**TVP18 (Golgi apparatus membrane protein TVP18), Saccharomyces cerevisiae**

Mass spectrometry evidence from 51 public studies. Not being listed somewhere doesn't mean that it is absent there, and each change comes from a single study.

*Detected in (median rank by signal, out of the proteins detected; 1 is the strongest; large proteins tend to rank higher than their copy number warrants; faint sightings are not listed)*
- meiotic cells	rank 1300 of 2600 (1 study)
- cultured cells	rank 1700 of 3500 (40 studies, middle half 1300 to 2000)
- colonies	rank 1600 of 2500 (1 study)

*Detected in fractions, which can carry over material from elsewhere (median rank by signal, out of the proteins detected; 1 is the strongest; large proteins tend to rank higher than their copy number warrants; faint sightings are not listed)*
- cultured cells, 24,000 g pellet	rank 260 of 3400 (1 study)
- cultured cells, 12,000 g pellet	rank 280 of 3600 (1 study)
- cultured cells, vacuolar membrane	rank 370 of 2600 (1 study)
- cultured cells, 78,000 g pellet	rank 500 of 2800 (1 study)
- cultured cells, 6,000 g pellet	rank 710 of 4000 (1 study)
- cultured cells, insoluble fraction	rank 860 of 3300 (1 study)

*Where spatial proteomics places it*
- Golgi apparatus	yeast cells
- golgi apparatus	yeast cells

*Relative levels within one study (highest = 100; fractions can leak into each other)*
- fractions of cultured cells: 24,000 g pellet 100, 12,000 g pellet 95, 6,000 g pellet 41, 78,000 g pellet 30, down to cytosol 1

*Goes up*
- 10 h vs 0 h in sporulation medium, in diploid SK1 budding yeast cells: 1.9x (n=3)
- vps1 deletion vs wild type, in vacuoles isolated from Saccharomyces cerevisiae cells: 5.6x (n=3)

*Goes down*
- 0.45 mM H2O2 (15 min) vs untreated, monosome fraction, in sucrose gradient fractions of formaldehyde-crosslinked cytoplasmic extracts from Saccharomyces cerevisiae BY4741 cells: 2.2x (n=4)
- 10 mM 3-AT (15 min) vs untreated, monosome fraction, in sucrose gradient fractions of formaldehyde-crosslinked cytoplasmic extracts from Saccharomyces cerevisiae BY4741 cells: 2.8x (n=4)

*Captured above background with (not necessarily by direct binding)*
- ALFA-tagged Lcb1 lacking transmembrane helix 1 pull-down vs untagged control pull-down, in anti-ALFA pull-downs from Saccharomyces cerevisiae cells: 4.1x (n=3)

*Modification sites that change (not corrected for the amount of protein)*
- T153 phosphorylation (Q04767): 8 days of starvation vs exponential growth, both untreated, in Saccharomyces cerevisiae cells grown in SD medium: 5.4x lower (n=3)